== Protein abundance in untreated human Mast97 neuroblastoma cells (1 to 545 of 8726) ==

Mast97 is a human neuroblastoma cell model, profiled here without drug as the baseline for a study of selinexor. Selinexor blocks XPO1 (exportin-1), the carrier that moves proteins bearing a nuclear export signal out of the nucleus.

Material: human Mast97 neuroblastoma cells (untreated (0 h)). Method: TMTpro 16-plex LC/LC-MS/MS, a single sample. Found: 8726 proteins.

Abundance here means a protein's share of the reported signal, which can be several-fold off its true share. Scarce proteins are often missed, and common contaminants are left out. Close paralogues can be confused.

gene	name	amount (%)
H2BC21	Histone H2B type 2-E	0.77
H2BC15	Histone H2B type 1-N	0.76
H2BC19P	Putative histone H2B type 2-D	0.74
B4E335	cDNA FLJ52842, highly similar to Actin, cytoplasmic 1	0.67
ACTG1	Actin, cytoplasmic 2	0.67
GAPDH	Glyceraldehyde-3-phosphate dehydrogenase	0.59
PPIA	Peptidyl-prolyl cis-trans isomerase A	0.53
B2RXF3	Peptidyl-prolyl cis-trans isomerase	0.49
TUBA1B	Tubulin alpha-1B chain	0.46
TUBA1A	Tubulin alpha-1A chain	0.46
TUBA1C	Tubulin alpha-1C chain	0.46
B7Z1K5	Tubulin alpha chain	0.46
NME2	Nucleoside diphosphate kinase B	0.45
H2BC1	Histone H2B type 1-A	0.44
H2BC26	Histone H2B type 3-B	0.44
H2BC13	Histone H2B type 1-L	0.43
H2BK1	Histone H2B type 2-K1	0.43
TUBA4A	Tubulin alpha-4A chain	0.42
B4DW52	cDNA FLJ55253, highly similar to Actin, cytoplasmic 1	0.41
ENO1	Alpha-enolase	0.4
NME1	Nucleoside diphosphate kinase A	0.39
ACTBL2	Beta-actin-like protein 2	0.39
RPS27A	Ubiquitin-ribosomal protein eS31 fusion protein	0.37
EEF1A1	Elongation factor 1-alpha 1	0.37
A0A4D5RAN2	Tr-type G domain-containing protein	0.37
B4DNE0	cDNA FLJ52573, highly similar to Elongation factor 1-alpha 1	0.37
TUBB2A	Tubulin beta-2A chain	0.37
TUBB2B	Tubulin beta-2B chain	0.37
A0A4D5RAC7	Tr-type G domain-containing protein	0.36
EEF1A2	Elongation factor 1-alpha 2	0.36
H3-3A	Histone H3.3	0.36
HSP90AB3P	Putative heat shock protein HSP 90-beta-3	0.36
B3KML9	Delta-tubulin	0.36
HSP90AB1	Heat shock protein HSP 90-beta	0.35
TUBB	Tubulin beta chain	0.35
PKM	Pyruvate kinase PKM	0.35
TMSB4X	Thymosin beta-4	0.33
TMSB10	Thymosin beta-10	0.33
A0A4D5RAB6	Elongation factor 1-alpha 1	0.33
NCL	Nucleolin	0.32
RPLP2	Large ribosomal subunit protein P2	0.32
SET	Protein SET	0.32
HSPD1	60 kDa heat shock protein, mitochondrial	0.3
H4C1	Histone H4	0.3
HSPA8	Heat shock cognate 71 kDa protein	0.3
HSP90AA1	Heat shock protein HSP 90-alpha	0.3
NPM1	Nucleophosmin	0.29
HNRNPA0	Heterogeneous nuclear ribonucleoprotein A0	0.29
H2AX	Histone H2AX	0.29
H2AC4	Histone H2A type 1-B/E	0.29
H2AC21	Histone H2A type 2-B	0.28
KRT7	Keratin, type II cytoskeletal 7	0.28
KRT8	Keratin, type II cytoskeletal 8	0.28
B4DJ43	cDNA FLJ53341, highly similar to Tubulin beta-4 chain	0.27
TUBB3	Tubulin beta-3 chain	0.27
HNRNPU	Heterogeneous nuclear ribonucleoprotein U	0.27
HNRNPA2B1	Heterogeneous nuclear ribonucleoproteins A2/B1	0.26
HNRNPK	Heterogeneous nuclear ribonucleoprotein K	0.26
HNRNPA2B1_26240343_390aa		0.26
GFAP	Glial fibrillary acidic protein	0.26
YWHAZ	14-3-3 protein zeta/delta	0.25
ATP5F1A	ATP synthase F(1) complex subunit alpha, mitochondrial	0.25
HNRNPA3	Heterogeneous nuclear ribonucleoprotein A3	0.25
HNRNPA1	Heterogeneous nuclear ribonucleoprotein A1	0.24
HNRNPM	Heterogeneous nuclear ribonucleoprotein M	0.24
HSPE1	10 kDa heat shock protein, mitochondrial	0.24
H1-3	Histone H1.3	0.23
PRDX1	Peroxiredoxin-1	0.23
PFN1	Profilin-1	0.23
HNRNPA2B1_26240343_310aa		0.23
YWHAH	14-3-3 protein eta	0.23
H1-2	Histone H1.2	0.23
H1-4	Histone H1.4	0.23
YWHAB	14-3-3 protein beta/alpha	0.22
YWHAQ	14-3-3 protein theta	0.22
YWHAG	14-3-3 protein gamma	0.22
NONO	Non-POU domain-containing octamer-binding protein	0.21
EEF1G	Elongation factor 1-gamma	0.21
SOD1	Superoxide dismutase [Cu-Zn]	0.2
EEF1B2	Elongation factor 1-beta	0.2
PGK1	Phosphoglycerate kinase 1	0.19
EEF2	Elongation factor 2	0.19
RPL3	Large ribosomal subunit protein uL3	0.19
GLO1	Lactoylglutathione lyase	0.19
RAN	GTP-binding nuclear protein Ran	0.19
HSPA2	Heat shock-related 70 kDa protein 2	0.18
FSCN1	Fascin	0.18
SFPQ	Splicing factor, proline- and glutamine-rich	0.18
HSPA5	Endoplasmic reticulum chaperone BiP	0.18
B4DF70	cDNA FLJ60461, highly similar to Peroxiredoxin-2	0.18
RPS25	Small ribosomal subunit protein eS25	0.18
RACK1	Small ribosomal subunit protein RACK1	0.17
ACAT2	Acetyl-CoA acetyltransferase, cytosolic	0.17
MDH2	Malate dehydrogenase, mitochondrial	0.17
H1-1	Histone H1.1	0.17
PPA1	Inorganic pyrophosphatase	0.17
H1-6	Histone H1t	0.17
CCT8	T-complex protein 1 subunit theta	0.17
SSRP1	FACT complex subunit SSRP1	0.17
RPS3A	Small ribosomal subunit protein eS1	0.17
HSP90B1	Endoplasmin	0.17
RPSA	Small ribosomal subunit protein uS2	0.16
DES	Desmin	0.16
NEFM	Neurofilament medium polypeptide	0.16
SRSF5	Serine/arginine-rich splicing factor 5	0.16
FASN	Fatty acid synthase	0.16
LDHA	L-lactate dehydrogenase A chain	0.16
B4DJI1	L-lactate dehydrogenase	0.16
CFL2	Cofilin-2	0.16
PPIB	Peptidyl-prolyl cis-trans isomerase B	0.16
CFL1	Cofilin-1	0.16
TPI1	Triosephosphate isomerase	0.16
RPS3	Small ribosomal subunit protein uS3	0.15
COX5A	Cytochrome c oxidase subunit 5A, mitochondrial	0.15
YWHAE	14-3-3 protein epsilon	0.15
B4DLN6	cDNA FLJ59033, highly similar to Protein disulfide-isomerase	0.15
VIM	Vimentin	0.15
CCT7	T-complex protein 1 subunit eta	0.15
P4HB	Protein disulfide-isomerase	0.15
PHB1	Prohibitin 1	0.14
SNRPD2	Small nuclear ribonucleoprotein Sm D2	0.14
PEBP1	Phosphatidylethanolamine-binding protein 1	0.13
SNRPA	U1 small nuclear ribonucleoprotein A	0.13
PRPF19	Pre-mRNA-processing factor 19	0.13
LRRC59_48474749_331aa		0.13
LRRC59	Leucine-rich repeat-containing protein 59	0.13
MACROH2A2	Core histone macro-H2A.2	0.13
HSPA9	Stress-70 protein, mitochondrial	0.13
ALDOA	Fructose-bisphosphate aldolase A	0.13
H1-5	Histone H1.5	0.13
RPS16	Small ribosomal subunit protein uS9	0.13
YWHAE_1264569_109aa		0.13
SNRPB2	U2 small nuclear ribonucleoprotein B''	0.13
INA	Alpha-internexin	0.13
RPLP0	Large ribosomal subunit protein uL10	0.12
XRCC6	X-ray repair cross-complementing protein 6	0.12
PA2G4	Proliferation-associated protein 2G4	0.12
ERBB3_56498455_416aa		0.12
B4DNX1	cDNA FLJ53752, highly similar to Heat shock 70 kDa protein 1	0.12
TXN	Thioredoxin	0.12
HSPA1L	Heat shock 70 kDa protein 1-like	0.12
HSPA1A	Heat shock 70 kDa protein 1A	0.12
RPL32	Large ribosomal subunit protein eL32	0.12
H2AZ2	Histone H2A.V	0.12
RPL13	Large ribosomal subunit protein eL13	0.12
SLC25A5	SLC25A5 protein	0.12
NEFL	Neurofilament light polypeptide	0.11
ANXA6	Annexin A6	0.11
LMNB1	Lamin-B1	0.11
PSMA3	Proteasome subunit alpha type-3	0.11
DPYSL2	Dihydropyrimidinase-related protein 2	0.11
Q59GB4	Dihydropyrimidinase-related protein 2	0.11
ANP32A	Acidic leucine-rich nuclear phosphoprotein 32 family member A	0.11
MSN	Moesin	0.11
LMNB2	Lamin-B2	0.11
PRDX3	Thioredoxin-dependent peroxide reductase, mitochondrial	0.11
RBMX	RNA-binding motif protein, X chromosome	0.11
Q86U75	Dihydropyrimidinase-related protein 2	0.11
HNRNPC	Heterogeneous nuclear ribonucleoproteins C1/C2	0.11
CS	Citrate synthase, mitochondrial	0.11
B3KXJ0	Neurofilament light polypeptide	0.11
RAB1B	Ras-related protein Rab-1B	0.11
NEFH	Neurofilament heavy polypeptide	0.1
FKBP4	Peptidyl-prolyl cis-trans isomerase FKBP4	0.1
PHB2	Prohibitin-2	0.1
LDHB	L-lactate dehydrogenase B chain	0.1
SRSF6	Serine/arginine-rich splicing factor 6	0.1
PPP1CA	Serine/threonine-protein phosphatase PP1-alpha catalytic subunit	0.1
MATR3	Matrin-3	0.1
DPYSL5	Dihydropyrimidinase-related protein 5	0.1
RPS7	Small ribosomal subunit protein eS7	0.1
ANP32B	Acidic leucine-rich nuclear phosphoprotein 32 family member B	0.099
TPM3	Tropomyosin alpha-3 chain	0.099
IGF2BP1	Insulin-like growth factor 2 mRNA-binding protein 1	0.099
OLA1	Obg-like ATPase 1	0.098
SHMT2	Serine hydroxymethyltransferase, mitochondrial	0.096
B4DJ63	Serine hydroxymethyltransferase	0.096
RPL19	Large ribosomal subunit protein eL19	0.095
ALDOC	Fructose-bisphosphate aldolase C	0.095
VCP	Transitional endoplasmic reticulum ATPase	0.095
RPS28	Small ribosomal subunit protein eS28	0.095
SLC25A4	ADP/ATP translocase 1	0.095
RPS23	Small ribosomal subunit protein uS12	0.095
DSTN	Destrin	0.095
TKT	Transketolase	0.094
EZR	Ezrin	0.094
GART	Trifunctional purine biosynthetic protein adenosine-3	0.094
RPS11	Small ribosomal subunit protein uS17	0.094
ALDH1A1	Aldehyde dehydrogenase 1A1	0.093
TBCA	Tubulin-specific chaperone A	0.093
RAB1A	Ras-related protein Rab-1A	0.093
AKR1B1	Aldo-keto reductase family 1 member B1	0.093
RPS2	Small ribosomal subunit protein uS5	0.093
SRSF4	Serine/arginine-rich splicing factor 4	0.091
KHDRBS1	KH domain-containing, RNA-binding, signal transduction-associated protein 1	0.091
U2AF1	Splicing factor U2AF 35 kDa subunit	0.09
PCBP1	Poly(rC)-binding protein 1	0.09
HSP90AA2P	Heat shock protein HSP 90-alpha A2	0.089
DDX17	Probable ATP-dependent RNA helicase DDX17	0.089
PSMA7	Proteasome subunit alpha type-7	0.089
RPS26	Small ribosomal subunit protein eS26	0.089
RPS4X	Small ribosomal subunit protein eS4, X isoform	0.089
HSPA4	Heat shock 70 kDa protein 4	0.089
RPL4	Large ribosomal subunit protein uL4	0.089
ALDH2	Aldehyde dehydrogenase, mitochondrial	0.089
MYH10	Myosin-10	0.087
RPL5	Large ribosomal subunit protein uL18	0.086
SND1	Staphylococcal nuclease domain-containing protein 1	0.086
HSPA6	Heat shock 70 kDa protein 6	0.086
MAP1B	Microtubule-associated protein 1B	0.086
GOT2	Aspartate aminotransferase, mitochondrial	0.086
RPS13	Small ribosomal subunit protein uS15	0.086
LRPPRC	Leucine-rich PPR motif-containing protein, mitochondrial	0.085
SUMO2	Small ubiquitin-related modifier 2	0.085
TPM2	Tropomyosin beta chain	0.084
EIF4A1	Eukaryotic initiation factor 4A-I	0.083
ILF3	Interleukin enhancer-binding factor 3	0.082
NCAM1	Neural cell adhesion molecule 1	0.082
RUVBL2	RuvB-like 2	0.082
TPM1	Tropomyosin alpha-1 chain	0.081
DDX5	Probable ATP-dependent RNA helicase DDX5	0.081
HMGA1	High mobility group protein HMG-I/HMG-Y	0.081
IARS1	Isoleucine--tRNA ligase, cytoplasmic	0.08
MCM5	DNA replication licensing factor MCM5	0.08
MACROH2A1	Core histone macro-H2A.1	0.08
RPL15	Large ribosomal subunit protein eL15	0.08
TUFM	Elongation factor Tu, mitochondrial	0.08
TCP1	T-complex protein 1 subunit alpha	0.08
ETFA	Electron transfer flavoprotein subunit alpha, mitochondrial	0.079
EIF4A2	Eukaryotic initiation factor 4A-II	0.079
ACLY	ATP-citrate (pro-S-)-lyase	0.079
BCAP31	B-cell receptor-associated protein 31	0.078
RPL6	Large ribosomal subunit protein eL6	0.078
RDX	Radixin	0.078
B4DMJ5	cDNA FLJ53012, highly similar to Tubulin beta-7 chain	0.077
CALR	Calreticulin	0.077
SUMO3	Small ubiquitin-related modifier 3	0.077
GARS1	Glycine--tRNA ligase	0.076
TRIM28	Transcription intermediary factor 1-beta	0.076
RAB11B	Ras-related protein Rab-11B	0.076
SLC25A31	ADP/ATP translocase 4	0.076
PPP2R1A	Serine/threonine-protein phosphatase 2A 65 kDa regulatory subunit A alpha isoform	0.076
AHCY	Adenosylhomocysteinase	0.076
PRKDC	DNA-dependent protein kinase catalytic subunit	0.076
CCT3	T-complex protein 1 subunit gamma	0.075
POTEKP	Putative beta-actin-like protein 3	0.075
RPL7	Large ribosomal subunit protein uL30	0.075
HYOU1	Hypoxia up-regulated protein 1	0.075
GDI2	Rab GDP dissociation inhibitor beta	0.074
ATP5PO	ATP synthase peripheral stalk subunit OSCP, mitochondrial	0.074
H7C0C1	ATP synthase subunit O, mitochondrial	0.073
CLTC	Clathrin heavy chain 1	0.073
RPL12	Large ribosomal subunit protein uL11	0.072
PSMC2	26S proteasome regulatory subunit 7	0.072
BCAT1	Branched-chain-amino-acid aminotransferase, cytosolic	0.071
MCM4	DNA replication licensing factor MCM4	0.071
NOLC1	Nucleolar and coiled-body phosphoprotein 1	0.071
SPTAN1	Spectrin alpha chain, non-erythrocytic 1	0.071
DARS1	Aspartate--tRNA ligase, cytoplasmic	0.07
RPS19	Small ribosomal subunit protein eS19	0.07
FLNA	Filamin-A	0.07
SRSF8	Serine/arginine-rich splicing factor 8	0.07
PDIA3	Protein disulfide-isomerase A3	0.07
UBE2V2	Ubiquitin-conjugating enzyme E2 variant 2	0.07
PABPC1	Polyadenylate-binding protein 1	0.07
SRSF2	Serine/arginine-rich splicing factor 2	0.07
RPL11	Large ribosomal subunit protein uL5	0.069
B4DKP9	cDNA FLJ58012, moderately similar to Eukaryotic initiation factor 4A-I	0.069
H1-0	Histone H1.0	0.068
NASP	Nuclear autoantigenic sperm protein	0.068
MCM3	DNA replication licensing factor MCM3	0.068
MYH9	Myosin-9	0.067
SRSF1	Serine/arginine-rich splicing factor 1	0.066
YBX2	Y-box-binding protein 2	0.066
PARP1	Poly [ADP-ribose] polymerase 1	0.066
PSMA2	Proteasome subunit alpha type-2	0.066
ATP5PD	ATP synthase peripheral stalk subunit d, mitochondrial	0.065
EIF4A3	Eukaryotic initiation factor 4A-III	0.065
CCT5	T-complex protein 1 subunit epsilon	0.065
H1-10	Histone H1.10	0.065
HSPE1-MOB4	10 kDa heat shock protein, mitochondrial	0.065
RPL28	Large ribosomal subunit protein eL28	0.065
TPM4	Tropomyosin alpha-4 chain	0.064
RAB7A	Ras-related protein Rab-7a	0.064
SAFB	Scaffold attachment factor B1	0.064
ELAVL2	ELAV-like protein 2	0.064
MAP1LC3A	Microtubule-associated protein 1 light chain 3 alpha	0.064
CCT2	T-complex protein 1 subunit beta	0.064
ATP5F1B	ATP synthase F(1) complex subunit beta, mitochondrial	0.064
PTMA	Prothymosin alpha	0.064
DPYSL3	Dihydropyrimidinase-related protein 3	0.063
MCM7	DNA replication licensing factor MCM7	0.063
KPNB1	Importin subunit beta-1	0.063
RAB11A	Ras-related protein Rab-11A	0.063
DDX1	ATP-dependent RNA helicase DDX1	0.062
MAP1LC3B2	Microtubule-associated protein 1 light chain 3 beta 2	0.062
KIF5B	Kinesin-1 heavy chain	0.062
ALDH1A2	Retinal dehydrogenase 2	0.062
VARS1	Valine--tRNA ligase	0.062
UCHL1	Ubiquitin carboxyl-terminal hydrolase isozyme L1	0.062
PDHA1	Pyruvate dehydrogenase E1 component subunit alpha, somatic form, mitochondrial	0.062
RANBP1	Ran-specific GTPase-activating protein	0.062
B4DX78	RNA helicase	0.061
PSMB6	Proteasome subunit beta type-6	0.061
ELAVL4	ELAV-like protein 4	0.061
RPL13A	Large ribosomal subunit protein uL13	0.061
RBMXL1	RNA binding motif protein, X-linked-like-1	0.061
RBBP4	Histone-binding protein RBBP4	0.061
PHGDH	D-3-phosphoglycerate dehydrogenase	0.06
DHX9	ATP-dependent RNA helicase A	0.06
VDAC2	Non-selective voltage-gated ion channel VDAC2	0.06
NAP1L1	Nucleosome assembly protein 1-like 1	0.06
ELAVL3	ELAV-like protein 3	0.06
YARS1	Tyrosine--tRNA ligase, cytoplasmic	0.06
YBX1	Y-box-binding protein 1	0.059
CAPRIN1	Caprin-1	0.059
EFTUD2	116 kDa U5 small nuclear ribonucleoprotein component	0.059
SRSF7	Serine/arginine-rich splicing factor 7	0.058
V9HVW7	Prothymosin alpha	0.058
SNRNP200	U5 small nuclear ribonucleoprotein 200 kDa helicase	0.058
I6TRR8	SND1-BRAF fusion	0.058
RPL27	Large ribosomal subunit protein eL27	0.058
CRMP1	Dihydropyrimidinase-related protein 1	0.058
RPS10	Small ribosomal subunit protein eS10	0.058
ALDH1B1	Aldehyde dehydrogenase X, mitochondrial	0.058
PRDX6	Peroxiredoxin-6	0.057
CCT4	T-complex protein 1 subunit delta	0.057
RAD23B	UV excision repair protein RAD23 homolog B	0.057
FH	Fumarate hydratase, mitochondrial	0.057
TUBB6	Tubulin beta-6 chain	0.057
VDAC1	Non-selective voltage-gated ion channel VDAC1	0.057
SUPT16H	FACT complex subunit SPT16	0.057
SMC1A	Structural maintenance of chromosomes protein 1A	0.057
CACYBP	Calcyclin-binding protein	0.056
RPL23	Large ribosomal subunit protein uL14	0.056
PRPH	Peripherin	0.056
IMMT	MICOS complex subunit MIC60	0.056
TOMM70	Mitochondrial import receptor subunit TOM70	0.056
FUBP1	Far upstream element-binding protein 1	0.056
PABPC4	Polyadenylate-binding protein 4	0.056
SAP18	Histone deacetylase complex subunit SAP18	0.056
HINT1	Adenosine 5'-monophosphoramidase HINT1	0.055
GSTP1	Glutathione S-transferase P	0.055
ITPR2	Inositol 1,4,5-trisphosphate-gated calcium channel ITPR2	0.055
B4DTB1	cDNA FLJ52936, weakly similar to Tropomyosin alpha-4 chain	0.055
B4DFH6	cDNA FLJ52536, highly similar to Tubulin beta-4 chain	0.055
UQCRB	Cytochrome b-c1 complex subunit 7	0.054
U2AF2	Splicing factor U2AF 65 kDa subunit	0.054
STMN1	Stathmin	0.054
HSD17B10	3-hydroxyacyl-CoA dehydrogenase type-2	0.054
TFRC	Transferrin receptor protein 1	0.054
BSG	Basigin	0.054
CAPZB	F-actin-capping protein subunit beta	0.053
EPRS1	Bifunctional glutamate/proline--tRNA ligase	0.053
PRDX5	Peroxiredoxin-5, mitochondrial	0.053
GANAB	Neutral alpha-glucosidase AB	0.053
RBM14	RNA-binding protein 14	0.053
RPS18	Small ribosomal subunit protein uS13	0.053
CKAP4	Cytoskeleton-associated protein 4	0.053
NUMA1	Nuclear mitotic apparatus protein 1	0.053
SRSF3	Serine/arginine-rich splicing factor 3	0.053
RPS9	Small ribosomal subunit protein uS4	0.052
FLNB	Filamin-B	0.052
XPNPEP3	Xaa-Pro aminopeptidase 3	0.052
ALDH18A1	Delta-1-pyrroline-5-carboxylate synthase	0.052
TUBAL3	Tubulin alpha chain-like 3	0.052
XPNPEP1	Xaa-Pro aminopeptidase 1	0.052
FXR1	RNA-binding protein FXR1	0.052
DDB1	DNA damage-binding protein 1	0.052
PRKCSH	Glucosidase 2 subunit beta	0.052
STIP1	Stress-induced-phosphoprotein 1	0.052
IDH1	Isocitrate dehydrogenase [NADP] cytoplasmic	0.051
HSPH1	Heat shock protein 105 kDa	0.051
MCM2	DNA replication licensing factor MCM2	0.051
CAP2	Adenylyl cyclase-associated protein 2	0.051
DNAJA2	DnaJ homolog subfamily A member 2	0.051
DYNC1H1	Cytoplasmic dynein 1 heavy chain 1	0.05
PSPC1	Paraspeckle component 1	0.05
CIAPIN1	Anamorsin	0.05
RPL35A	Large ribosomal subunit protein eL33	0.05
NPEPPS	Puromycin-sensitive aminopeptidase	0.05
EIF3C	Eukaryotic translation initiation factor 3 subunit C	0.05
PPID	Peptidyl-prolyl cis-trans isomerase D	0.05
UBA1	Ubiquitin-like modifier-activating enzyme 1	0.049
PRDX4	Peroxiredoxin-4	0.049
STMN2	Stathmin-2	0.049
PAFAH1B3	Platelet-activating factor acetylhydrolase IB subunit alpha1	0.049
SMARCA5	SWI/SNF-related matrix-associated actin-dependent regulator of chromatin subfamily A member 5	0.049
HNRNPL	Heterogeneous nuclear ribonucleoprotein L	0.049
PSMC5	26S proteasome regulatory subunit 8	0.048
RPN1	Dolichyl-diphosphooligosaccharide--protein glycosyltransferase subunit 1	0.048
MARCKS	Myristoylated alanine-rich C-kinase substrate	0.048
RPS4Y2	Small ribosomal subunit protein eS4, Y isoform 2	0.048
RPL9	Large ribosomal subunit protein uL6	0.048
BAZ1B	Tyrosine-protein kinase BAZ1B	0.047
SEPTIN7	Septin-7	0.047
SEPTIN9	Septin-9	0.047
RAD23A	UV excision repair protein RAD23 homolog A	0.047
DSTYK	Dual serine/threonine and tyrosine protein kinase	0.047
NUDC	Nuclear migration protein nudC	0.047
CCAR2	Cell cycle and apoptosis regulator protein 2	0.047
SYNCRIP	Heterogeneous nuclear ribonucleoprotein Q	0.047
BTF3	Transcription factor BTF3	0.047
FEN1	Flap endonuclease 1	0.046
MAT2A	S-adenosylmethionine synthase isoform type-2	0.046
TOP2A	DNA topoisomerase 2-alpha	0.046
EIF3I	Eukaryotic translation initiation factor 3 subunit I	0.046
IMPDH2	Inosine-5'-monophosphate dehydrogenase 2	0.046
HADHA	Trifunctional enzyme subunit alpha, mitochondrial	0.045
B4DIJ6	cDNA FLJ54033, highly similar to Spliceosome RNA helicase Bat1	0.045
IDH2	Isocitrate dehydrogenase [NADP], mitochondrial	0.045
HNRNPR	Heterogeneous nuclear ribonucleoprotein R	0.045
CSE1L	Exportin-2	0.045
TSN	Translin	0.045
PCNA	Proliferating cell nuclear antigen	0.044
B4DVK5	DNA helicase	0.044
SRSF9	Serine/arginine-rich splicing factor 9	0.044
IRGQ	Immunity-related GTPase family Q protein	0.044
PFDN5	Prefoldin subunit 5	0.044
RPS14	Small ribosomal subunit protein uS11	0.044
HDGF	Hepatoma-derived growth factor	0.044
PDIA6	Protein disulfide-isomerase A6	0.043
SLC25A3	Solute carrier family 25 member 3	0.043
FLNC	Filamin-C	0.043
RPL7A	Large ribosomal subunit protein eL8	0.043
PSAT1	Phosphoserine aminotransferase	0.043
KIF21A	Kinesin-like protein KIF21A	0.043
EML4	Echinoderm microtubule-associated protein-like 4	0.043
PCMT1	Protein-L-isoaspartate(D-aspartate) O-methyltransferase	0.043
COX5B	Cytochrome c oxidase subunit 5B, mitochondrial	0.043
EIF3A	Eukaryotic translation initiation factor 3 subunit A	0.042
SEPTIN2	Septin-2	0.042
SPTBN1	Spectrin beta chain, non-erythrocytic 1	0.042
UBE2I	SUMO-conjugating enzyme UBC9	0.042
EEF1D	Elongation factor 1-delta	0.042
KHDRBS2	KH domain-containing, RNA-binding, signal transduction-associated protein 2	0.042
PPP3CA	Protein phosphatase 3 catalytic subunit alpha	0.042
SF3B2	Splicing factor 3B subunit 2	0.042
CAND1	Cullin-associated NEDD8-dissociated protein 1	0.042
B4DVJ0	Glucose-6-phosphate isomerase	0.041
SUB1	Activated RNA polymerase II transcriptional coactivator p15	0.041
TOP2B	DNA topoisomerase 2-beta	0.041
ACP1	Low molecular weight phosphotyrosine protein phosphatase	0.041
GPI	Glucose-6-phosphate isomerase	0.041
CANX	Calnexin	0.041
MDH1	Malate dehydrogenase, cytoplasmic	0.041
SRI	Sorcin	0.041
VDAC3	Non-selective voltage-gated ion channel VDAC3	0.041
U2SURP	U2 snRNP-associated SURP motif-containing protein	0.041
PDIA4	Protein disulfide-isomerase A4	0.041
SNU13	Ribonucloprotein	0.041
NOVA2	RNA-binding protein Nova-2	0.041
B4DM78	cDNA FLJ58199, highly similar to Fragile X mental retardation syndrome-related protein 1	0.04
PPP1CC	Serine/threonine-protein phosphatase PP1-gamma catalytic subunit	0.04
ARPC2	Actin-related protein 2/3 complex subunit 2	0.04
CCT6A	T-complex protein 1 subunit zeta	0.04
AARS1	Alanine--tRNA ligase, cytoplasmic	0.04
ATP2A2	Sarcoplasmic/endoplasmic reticulum calcium ATPase 2	0.04
RAD50	DNA repair protein RAD50	0.04
HNRNPAB	Heterogeneous nuclear ribonucleoprotein A/B	0.04
HDAC2	Histone deacetylase 2	0.04
HNRNPH2	Heterogeneous nuclear ribonucleoprotein H2	0.04
TCEA1	Transcription elongation factor A protein 1	0.039
RPL34	Large ribosomal subunit protein eL34	0.039
FAU	Ubiquitin-like FUBI-ribosomal protein eS30 fusion protein	0.039
PSMC4	26S proteasome regulatory subunit 6B	0.039
ACO2	Aconitate hydratase, mitochondrial	0.039
PAICS	Bifunctional phosphoribosylaminoimidazole carboxylase/phosphoribosylaminoimidazole succinocarboxamide synthetase	0.039
FARSB	Phenylalanine--tRNA ligase beta subunit	0.039
BZW2	eIF5-mimic protein 1	0.039
PSIP1	PC4 and SFRS1-interacting protein	0.039
IPO9	Importin-9	0.039
MAP4	Microtubule-associated protein	0.039
KTN1	Kinectin	0.038
PYGB	Glycogen phosphorylase, brain form	0.038
MARS1	Methionine--tRNA ligase, cytoplasmic	0.038
MTHFD1	C-1-tetrahydrofolate synthase, cytoplasmic	0.038
KHSRP	Far upstream element-binding protein 2	0.038
ETFB	Electron transfer flavoprotein subunit beta	0.038
TNIK	TRAF2 and NCK-interacting protein kinase	0.038
PDHB	Pyruvate dehydrogenase E1 component subunit beta, mitochondrial	0.038
HK1	Hexokinase-1	0.038
DDX18	ATP-dependent RNA helicase DDX18	0.038
PTGES3	Prostaglandin E synthase 3	0.038
RTN1	Reticulon-1	0.037
FHL1	Four and a half LIM domains protein 1	0.037
EIF3E	Eukaryotic translation initiation factor 3 subunit E	0.037
ALDH7A1	Alpha-aminoadipic semialdehyde dehydrogenase	0.037
CLTA	Clathrin light chain A	0.037
PSMC1	26S proteasome regulatory subunit 4	0.037
RPL23A	Large ribosomal subunit protein uL23	0.037
HADH	Hydroxyacyl-coenzyme A dehydrogenase, mitochondrial	0.037
ITGB1	Integrin beta-1	0.037
NUP93	Nuclear pore complex protein Nup93	0.037
B7Z5V0	cDNA FLJ53647, highly similar to Four and a half LIM domains protein 1	0.037
hCG_2005638	HCG2005638, isoform CRA_c	0.037
PSMD2	26S proteasome non-ATPase regulatory subunit 2	0.037
LSM2	U6 snRNA-associated Sm-like protein LSm2	0.036
RPL10	Large ribosomal subunit protein uL16	0.036
PRPS1	Ribose-phosphate pyrophosphokinase 1	0.036
ATP1A1	Sodium/potassium-transporting ATPase subunit alpha-1	0.036
RUVBL1	RuvB-like 1	0.036
MAP4K4	Mitogen-activated protein kinase kinase kinase kinase 4	0.036
BASP1	Brain acid soluble protein 1	0.036
TALDO1	Transaldolase	0.036
ESD	S-formylglutathione hydrolase	0.036
TMEM43	Transmembrane protein 43	0.036
MYH14	Myosin-14	0.036
CKB	Creatine kinase B-type	0.035
ACAA2	3-ketoacyl-CoA thiolase, mitochondrial	0.035
RPS24	Small ribosomal subunit protein eS24	0.035
PSAP	Prosaposin	0.035
ATP6V1A	V-type proton ATPase catalytic subunit A	0.035
HDGFL2	Hepatoma-derived growth factor-related protein 2	0.035
RPS8	Small ribosomal subunit protein eS8	0.035
LARS1	Leucine--tRNA ligase, cytoplasmic	0.035
VCL	Vinculin	0.035
RCC2	Protein RCC2	0.035
ILF2	Interleukin enhancer-binding factor 2	0.035
RPL31	Large ribosomal subunit protein eL31	0.034
MCM6	DNA replication licensing factor MCM6	0.034
PRKCA	Protein kinase C alpha type	0.034
DCLK1	Serine/threonine-protein kinase DCLK1	0.034
PDS5B	Sister chromatid cohesion protein PDS5 homolog B	0.034
EIF3H	Eukaryotic translation initiation factor 3 subunit H	0.034
PCBP2	Poly(rC)-binding protein 2	0.034
BCLAF1	Bcl-2-associated transcription factor 1	0.034
PSMA1	Proteasome subunit alpha type-1	0.034
UBTF	Nucleolar transcription factor 1	0.034
ATP6V1B2	V-type proton ATPase subunit B, brain isoform	0.034
G3BP1	Ras GTPase-activating protein-binding protein 1	0.034
EIF2S1	Eukaryotic translation initiation factor 2 subunit 1	0.034
DAP	Death-associated protein 1	0.034
TMX1	Thioredoxin-related transmembrane protein 1	0.034
EIF3L	Eukaryotic translation initiation factor 3 subunit L	0.034
GDI1	Rab GDP dissociation inhibitor alpha	0.033
B4DHX4	Rab GDP dissociation inhibitor	0.033
RPL37	Large ribosomal subunit protein eL37	0.033
DDX3X	ATP-dependent RNA helicase DDX3X	0.033
uc002gyy.3	Protein UBBP4	0.033
GNAI2	Guanine nucleotide-binding protein G(i) subunit alpha-2	0.033
XRCC5	X-ray repair cross-complementing protein 5	0.033
PDS5A	Sister chromatid cohesion protein PDS5 homolog A	0.033
CDC5L	Cell division cycle 5-like protein	0.033
SEC31A	Protein transport protein Sec31A	0.033

Core histones, cytoplasmic actin, tubulins, GAPDH, cyclophilin A and elongation factor 1-alpha lead the list, as expected for a growing cell line. The nucleoside diphosphate kinases NME2 and NME1 rank unusually high.